## STX5 (Syntaxin-5) in Homo sapiens (entries 1 to 234 of 703)

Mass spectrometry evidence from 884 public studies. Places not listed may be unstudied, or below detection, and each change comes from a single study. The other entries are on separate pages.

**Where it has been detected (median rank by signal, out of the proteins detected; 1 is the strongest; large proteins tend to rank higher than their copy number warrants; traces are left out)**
* bone marrow mesenchymal stem cells	#840 of 7100 (1 study)
* D283 Med cells	#1000 of 9600 (1 study)
* osteoblasts	#890 of 7100 (1 study)
* N/TERT-1 keratinocytes	#1000 of 6900 (1 study)
* giant cell tumor of bone cells	#1200 of 7000 (1 study)
* osteosarcoma cells	#1200 of 7100 (1 study)
* proximal tubular epithelial cells	#1100 of 6400 (1 study)
* PEO1 cells	#1200 of 6300 (1 study)
* cultured adipocytes	#1100 of 6000 (1 study)
* HaCaT cells (Homo sapiens with Human alphaherpesvirus 1)	#1200 of 5800 (1 study)
* HMC3 cells	#1400 of 8100 (2 studies, 1200 to 1600)
* germinal vesicle oocytes	#1400 of 6000 (1 study)
* hESC-derived organoids	#1500 of 7200 (1 study)
* 2-cell embryo	#1400 of 6100 (1 study)
* iPSC-derived cardioids	#1200 of 4600 (1 study)
* kidney tubular epithelial cells	#1700 of 9200 (1 study)
* blastocyst	#1400 of 5800 (1 study)
* H441 cells	#1600 of 7600 (3 studies, 1400 to 2700)
* pleura	#1400 of 5500 (1 study)
* parietal cortex	#1200 of 3700 (1 study)
* RERF-LC-KJ cells	#1100 of 3300 (1 study)
* THP-1 macrophages (Homo sapiens with Vaccinia virus)	#1700 of 7200 (1 study)
* HEK293T cells (Homo sapiens with Severe acute respiratory syndrome coronavirus 2)	#1500 of 5200 (1 study)
* prostate tumor orthograft (Homo sapiens with Mus musculus)	#1100 of 3000 (1 study)
* foreskin fibroblasts	#1400 of 4900 (2 studies, 1400 to 1500)
* Huh7 cells (Homo sapiens with Severe acute respiratory syndrome coronavirus 2)	#1600 of 5900 (2 studies, 1100 to 2100)
* HLE-B3 cells	#1400 of 4600 (1 study)
* induced hepatocytes	#1600 of 5900 (1 study)
* meibomian gland carcinoma cells	#1300 of 3800 (1 study)
* A549-ACE2 cells (Homo sapiens with Severe acute respiratory syndrome coronavirus 2)	#1600 of 5700 (3 studies, 1000 to 1800)
* A549 cells (Homo sapiens with Influenza A virus)	#2000 of 8800 (2 studies, 1400 to 2500)
* TT cells	#1900 of 8100 (1 study)
* NUGC-4 cells	#1000 of 2300 (1 study)
* SU.86.86 cells	#1900 of 7900 (1 study)
* KM12SM cells	#1700 of 6700 (1 study)
* hTERT-BJ-5ta fibroblasts	#1000 of 2300 (1 study)
* CHME3 cells	#1300 of 3800 (1 study)
* placenta barrier model	#1800 of 7000 (1 study)
* aortic smooth muscle cells	#1600 of 5300 (1 study)
* Huh7 cells	#1800 of 7300 (10 studies, middle half 1500 to 2200)
* prostate cancer organoids	#1800 of 7100 (1 study)
* TIG-3 cells	#1800 of 6700 (1 study)
* BT-549 cells	#1800 of 7000 (3 studies, 1300 to 2500)
* ERα-CALUX cells	#1500 of 4700 (1 study)
* Huh7 cells (Homo sapiens with SARS coronavirus)	#1800 of 6500 (1 study)
* valve interstitial cells	#1900 of 7600 (1 study)
* SNU-387 cells	#1800 of 6300 (2 studies, 1000 to 2500)
* bone marrow plasma cells	#1600 of 4900 (2 studies, 1500 to 1700)
* exocrine pancreas	#1700 of 5800 (2 studies, 1600 to 1900)
* mesenchymal stem cells	#1800 of 6300 (3 studies, 1100 to 2000)
* pancreatic cancer cell lines	#1300 of 3500 (1 study)
* U-87 MG cells	#2000 of 7900 (2 studies, 1700 to 2400)
* A549-ACE2 cells	#1700 of 5700 (3 studies, 820 to 1800)
* T-ALL cells	#2000 of 7500 (1 study)
* iPSC-derived neural cells	#2100 of 8300 (1 study)
* CuFi-5 cells	#1400 of 3700 (1 study)
* MCF7-TR cells	#1300 of 3100 (1 study)
* bladder cancer cell lines	#1600 of 4900 (1 study)
* HaCaT cells	#1600 of 4900 (6 studies, 1100 to 3200)
* Huh7 cells (Homo sapiens with MERS coronavirus)	#2000 of 6900 (1 study)
* bronchial epithelial cells (Homo sapiens with Severe acute respiratory syndrome-related coronavirus)	#1700 of 5400 (1 study)
* A549-ACE2 cells (Homo sapiens with Severe acute respiratory syndrome-related coronavirus)	#1800 of 5700 (1 study)
* PC-3 cells	#1900 of 6600 (8 studies, middle half 1600 to 2400)
* HFE145 cells	#1200 of 2400 (1 study)
* microglia	#2000 of 7200 (1 study)
* PSN1 cells	#2300 of 8900 (1 study)
* HFFF-TERT fibroblasts (Homo sapiens with Vaccinia virus)	#2000 of 6900 (2 studies, 1600 to 2500)
* NCI-H660 cells	#2400 of 9500 (1 study)
* BEAS-2B cells	#1800 of 5100 (2 studies, 1700 to 1800)
* HCC1937 cells	#1600 of 4100 (1 study)
* ARPE-19 cells	#2000 of 6600 (2 studies, 1700 to 2300)
* T47D cells	#1700 of 4800 (7 studies, 910 to 2300)
* HFFF-TERT fibroblasts	#2000 of 6900 (2 studies, 1600 to 2400)
* KM12C cells	#2000 of 6800 (1 study)
* BT-20 cells	#1900 of 6000 (2 studies, 1700 to 2100)
* granulosa cells	#1700 of 4600 (3 studies, 1600 to 2200)
* DU145 cells	#2000 of 6200 (2 studies, 1600 to 2400)
* 143B cells	#1700 of 4500 (1 study)
* mesangial cells	#2100 of 6800 (1 study)
* VL-17A cells	#2000 of 6100 (1 study)
* LS180 cells	#2600 of 11000 (1 study)
* skeletal muscle myotubes	#1500 of 3400 (2 studies, 1300 to 1700)
* OV231 cells	#2200 of 7200 (1 study)
* MFM223 and MDA-MB-231 cells	#2100 of 6900 (1 study)
* AC16 cells (Homo sapiens with Severe acute respiratory syndrome coronavirus 2)	#1700 of 4400 (1 study)
* iPSC-derived dopaminergic neurons	#2400 of 8800 (1 study)
* A1847 cells	#1700 of 4400 (1 study)
* PNT1A cells	#1900 of 5300 (1 study)
* Calu-3 cells (Homo sapiens with Severe acute respiratory syndrome coronavirus 2)	#2200 of 7400 (4 studies, 1800 to 3200)
* fibroblasts (Homo sapiens with Human betaherpesvirus 5)	#2200 of 6900 (1 study)
* ABC-1 cells	#1500 of 3300 (1 study)
* gastric cancer cell lines	#2300 of 7500 (1 study)
* lentoid bodies	#2400 of 8700 (1 study)
* MKN45 cells	#1300 of 2400 (1 study)
* articular chondrocytes	#2200 of 7200 (1 study)
* differentiated neural progenitor cells	#2000 of 5900 (1 study)
* BT-474 cells	#2000 of 5800 (4 studies, 1700 to 2700)
* MDA-MB-231 cells	#1900 of 5300 (26 studies, middle half 1600 to 2300)
* OVCAR-3 cells	#2500 of 8700 (2 studies, 1700 to 3200)
* hepatic stellate cells	#2100 of 6400 (1 study)
* QBI-293 cells	#2200 of 7000 (1 study)
* HFFF-TERT fibroblasts (Homo sapiens with human cytomegalovirus)	#2000 of 5800 (1 study)
* KYSE-270 cells	#2400 of 8300 (1 study)
* iPSC-derived neuronal cells	#2300 of 7600 (1 study)
* astrocytes	#2000 of 5600 (1 study)
* pancreatic cancer cells	#2300 of 7000 (2 studies, 640 to 3900)
* organotypic epidermis	#2200 of 6700 (1 study)
* DAOY cells	#2100 of 5900 (2 studies, 1800 to 2400)
* bronchial epithelial cells	#2000 of 5500 (1 study)
* NCI-H1568 cells	#2300 of 7200 (1 study)
* C-28/I2 cells	#1700 of 3800 (1 study)
* synovial membrane	#2300 of 7000 (1 study)
* pancreas	#1800 of 4400 (4 studies, 1600 to 3100)
* bronchial epithelial cells (Homo sapiens with Severe acute respiratory syndrome coronavirus 2)	#2000 of 5400 (1 study)
* BxPC-3 cells	#1600 of 3400 (2 studies)
* pancreatic islets	#2100 of 5800 (2 studies, 1500 to 2700)
* NCI-H1975 cells	#2400 of 7900 (1 study)
* 1321N1 cells	#2900 of 11000 (1 study)
* CaOV3 cells	#2000 of 5000 (1 study)
* bronchoalveolar lavage fluid	#1900 of 4600 (1 study)
* SCC-25 cells	#1600 of 3300 (1 study)
* OVCAR-8 cells	#2200 of 6300 (2 studies, 1300 to 3100)
* kidney organoids	#1800 of 4200 (1 study)
* SK-OV-3 cells	#1800 of 4400 (4 studies, 1500 to 2000)
* KM12 cells	#2100 of 5500 (2 studies, 1700 to 2400)
* SGBS preadipocytes	#1400 of 2600 (1 study)
* MDA-MB-231-LM2 cells	#2100 of 5600 (1 study)
* iPSC-derived microglia	#2300 of 6500 (1 study)
* HepG2 cells	#2300 of 6700 (17 studies, middle half 2200 to 2700)
* cholangiocytes	#2400 of 7500 (1 study)
* KURAMOCHI cells	#2000 of 5100 (1 study)
* pancreatic tumor	#2600 of 8200 (2 studies, 2400 to 2800)
* LGG275 astrocytoma cells	#2100 of 5300 (1 study)
* bile duct	#1900 of 4600 (1 study)
* dermal fibroblasts	#2100 of 5300 (10 studies, middle half 1800 to 2500)
* keratinocytes	#1800 of 4100 (6 studies, 1500 to 3000)
* glioma stem cells	#2400 of 7000 (3 studies, 2000 to 3400)
* 293T cells	#2500 of 7600 (1 study)
* mature monocyte-derived dendritic cells (Homo sapiens with human herpesvirus 2)	#1800 of 3800 (1 study)
* LM3 cells	#2100 of 5300 (1 study)
* Flp-In T-REx 293 cells	#2600 of 8300 (1 study)
* KM12L4a cells	#2200 of 5600 (1 study)
* liver spheroids	#2200 of 5900 (1 study)
* 293T cells (Homo sapiens with Severe acute respiratory syndrome coronavirus 2)	#2500 of 7600 (1 study)
* ovarian clear cell carcinoma cells	#2300 of 6100 (1 study)
* astrocytes (Homo sapiens with Human immunodeficiency virus 1 with Severe acute respiratory syndrome coronavirus 2)	#2200 of 5600 (1 study)
* iPSC-derived cardiac cells	#2400 of 6800 (1 study)
* low-grade serous ovarian carcinoma cell lines	#2200 of 5500 (1 study)
* NALM-6 cells	#2600 of 8100 (1 study)
* H4 cells	#2100 of 5100 (1 study)
* HT-1080 cells	#2400 of 6600 (4 studies, 2200 to 2700)
* cardiac endothelial cells	#2700 of 8400 (1 study)
* T24 cells	#1900 of 4400 (4 studies, 1000 to 2400)
* tumor	#2300 of 6200 (1 study)
* cancer-associated fibroblasts	#2400 of 6700 (2 studies, 2300 to 2600)
* HGEK-16 gingival keratinocytes (Homo sapiens with Aggregatibacter actinomycetemcomitans)	#1700 of 3300 (1 study)
* embryoid bodies	#2500 of 7200 (1 study)
* trophectoderm stem cells	#1600 of 3000 (1 study)
* Calu-3 cells	#2600 of 7400 (2 studies, 1900 to 3200)
* OECM-1 cells	#2400 of 6700 (1 study)
* subcutaneous adipose tissue	#2100 of 4800 (2 studies, 670 to 3500)
* SKOV3-IP1 cells	#2400 of 6300 (1 study)
* fibroblasts	#2500 of 6800 (5 studies, 1800 to 2800)
* KGN cells	#1900 of 4100 (3 studies, 950 to 2000)
* hepatocytes	#2000 of 4500 (5 studies, 1700 to 2700)
* prefrontal cortex	#2800 of 8500 (1 study)
* mature monocyte-derived dendritic cells (Homo sapiens with human herpesvirus 1)	#1900 of 3800 (1 study)
* astrocytes (Homo sapiens with Severe acute respiratory syndrome coronavirus 2)	#2300 of 5600 (1 study)
* U2OS cells	#2500 of 6600 (13 studies, middle half 1900 to 2700)
* CD4+ T cells	#2700 of 7700 (2 studies, 1800 to 3500)
* SK-N-SH cells (Homo sapiens with Severe acute respiratory syndrome coronavirus 2)	#2100 of 4600 (1 study)
* LNCaP cells	#2400 of 6000 (5 studies, 1100 to 2800)
* cardiac fibroblasts	#1700 of 3200 (2 studies, 1700 to 1800)
* SK-MEL-28 cells	#3200 of 11000 (1 study)
* DLD-1 cells	#2900 of 8900 (3 studies, 1900 to 3800)
* LNCaP AI cells	#2500 of 6700 (1 study)
* OCI-Ly1 cells	#2700 of 7900 (1 study)
* pericytes	#2500 of 6500 (1 study)
* SK-BR-3 cells	#2300 of 5600 (3 studies, 1100 to 3800)
* hepatocyte spheroids	#1700 of 3100 (1 study)
* GAMG cells	#2600 of 7400 (1 study)
* COR-L24 cells	#2800 of 8500 (1 study)
* bone marrow stromal stem cells	#1900 of 3700 (1 study)
* iPSC-derived astrocytes (Homo sapiens with JC polyomavirus)	#2700 of 7600 (1 study)
* iPSC-derived endothelial cells	#2500 of 6700 (1 study)
* epidermis of skin equivalent	#1900 of 3700 (1 study)
* adipocytes	#1900 of 3700 (2 studies)
* kidney endothelial cells	#2800 of 8500 (1 study)
* monocyte-derived macrophages	#2300 of 5700 (7 studies, 1500 to 2900)
* honeycomb cyst airway	#1800 of 3500 (1 study)
* lung	#2900 of 8800 (3 studies, 2900 to 3500)
* LM2 cells	#2700 of 7400 (1 study)
* lung endothelial cells	#2900 of 8500 (1 study)
* HEK293T cells	#2500 of 6300 (32 studies, middle half 2200 to 3100)
* HMEC-1 cells	#1800 of 3300 (1 study)
* stratum corneum	#1900 of 3500 (1 study)
* podocytes	#1700 of 2900 (1 study)
* peripheral blood mononuclear cells	#2400 of 6100 (4 studies, 1900 to 3300)
* iPSC-derived midbrain dopaminergic neurons	#2600 of 6800 (2 studies, 2400 to 2800)
* liver endothelial cells	#2900 of 8400 (1 study)
* UM-UC-3 cells	#2300 of 5200 (1 study)
* A549-hACE2 cells	#2600 of 6700 (1 study)
* patient-derived tumoroids	#2600 of 6600 (1 study)
* kidney	#2500 of 6400 (1 study)
* 22Rv1 cells	#2300 of 5200 (7 studies, 1800 to 3700)
* monocytes	#2000 of 3900 (1 study)
* white matter	#2600 of 6900 (1 study)
* tumor pericytes	#2400 of 5600 (1 study)
* AC16 cells	#2500 of 6500 (2 studies, 2300 to 2800)
* HFF-1 cells	#2200 of 4700 (4 studies, 1600 to 2700)
* WaGa cells (Homo sapiens with Merkel cell polyomavirus)	#2000 of 4200 (1 study)
* fibroblasts (Homo sapiens with Murine respirovirus)	#2700 of 7300 (1 study)
* BLM cells	#2800 of 7700 (1 study)
* cerebral organoids	#2800 of 7500 (3 studies, 2300 to 3100)
* HPAF-II cells	#2200 of 4900 (1 study)
* LS174T cells	#2500 of 6000 (1 study)
* coronary artery smooth muscle cells	#1900 of 3600 (2 studies, 1600 to 2200)
* SEM cells	#2900 of 8100 (1 study)
* WPMY-1 cells	#1800 of 3100 (1 study)
* LX-2 cells	#2700 of 7300 (2 studies, 2500 to 3000)
* skin	#2000 of 3800 (2 studies, 1700 to 2300)
* neural stem cells	#2900 of 8400 (2 studies, 2800 to 3100)
* HK-2 cells	#2200 of 4600 (2 studies, 1800 to 2600)
* pancreatic duct-like organoids	#2300 of 5200 (2 studies, 2200 to 2400)
* hTERT RPE-1 cells	#2800 of 7800 (2 studies, 2400 to 3300)
* LPS141 cells	#2600 of 6600 (1 study)
* neutrophils	#1800 of 3200 (3 studies, 950 to 2000)
* OKF6/TERT1 cells	#2100 of 4100 (1 study)
* MDA-MB-468 cells	#2600 of 6700 (3 studies, 2100 to 3300)
* induced neurons	#2800 of 7600 (3 studies)
* blood outgrowth endothelial cells	#3000 of 8300 (1 study)
* SET-2 cells	#2500 of 5900 (1 study)
* A431 cells	#2900 of 7900 (3 studies, 2800 to 2900)
* craniopharyngioma	#2400 of 5300 (1 study)